cherp – Calcium homeostasis endoplasmic reticulum protein in Danio rerio

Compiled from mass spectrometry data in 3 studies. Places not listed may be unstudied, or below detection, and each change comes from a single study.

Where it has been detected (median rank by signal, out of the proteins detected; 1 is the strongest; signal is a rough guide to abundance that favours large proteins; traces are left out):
* larva | no. 2500 of 6000 (1 study)
* larval trunk | no. 3400 of 6800 (1 study)
* PAC2 cells | no. 3700 of 6400 (1 study)